## Gallus gallus TRMT5 – tRNA (guanine(37)-N1)-methyltransferase

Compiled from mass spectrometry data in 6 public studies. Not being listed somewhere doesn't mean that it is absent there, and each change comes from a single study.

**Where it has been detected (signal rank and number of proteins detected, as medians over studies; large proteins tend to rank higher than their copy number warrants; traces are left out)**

brain [no. 2900 of 6300 (1 study)]
DT40 cells [no. 2700 of 5100 (2 studies, 2700 to 2800)]
bursa of Fabricius (Gallus gallus with Reticuloendotheliosis virus) [no. 3100 of 5600 (1 study)]
midbrain [no. 3700 of 5800 (1 study)]

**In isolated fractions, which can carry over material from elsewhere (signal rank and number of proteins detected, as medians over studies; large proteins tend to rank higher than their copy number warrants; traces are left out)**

DT40 cells, chromatin [no. 970 of 4200 (1 study)]

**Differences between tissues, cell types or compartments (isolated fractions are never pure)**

migrasomes (collagen) vs cell body, in Gallus gallus embryo cells: 1.5× lower (n=3)